# Vitis vinifera Glyceraldehyde-3-phosphate dehydrogenase (VIT_19s0085g00600)

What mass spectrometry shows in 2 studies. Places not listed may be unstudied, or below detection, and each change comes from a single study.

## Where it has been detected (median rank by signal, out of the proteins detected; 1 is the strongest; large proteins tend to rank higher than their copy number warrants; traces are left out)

* leaf petiole (Vitis vinifera with Grapevine red blotch virus); #720 of 4000 (1 study)
* leaf petiole; #890 of 3900 (1 study)

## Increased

* post-veraison vs veraison [berry mesocarp of Niagara Rosada grapevine]: 2.9x (n=3)

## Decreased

* veraison vs pre-veraison [berry mesocarp of Niagara Rosada grapevine]: 2.3x (n=3)